**At1g20300 Pentatricopeptide repeat-containing protein At1g20300, mitochondrial, Arabidopsis thaliana [Q9LN22]**

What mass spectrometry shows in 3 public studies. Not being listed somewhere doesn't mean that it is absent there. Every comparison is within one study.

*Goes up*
- ciaf1-1 mutant vs wild type Col-0 — leaves of mature rosette of Arabidopsis thaliana — 1.5× (n=2)
- lon1-1 mutant vs wild type Col-0 — 8-day-old dark-grown seedlings of Arabidopsis thaliana — quantified only in lon1-1 mutant (n=3)

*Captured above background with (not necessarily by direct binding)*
- mtIF3-HA pull-down vs wild-type control pull-down — anti-HA pull-downs from mitochondria purified from Arabidopsis thaliana — quantified only in mtIF3-HA (n=2)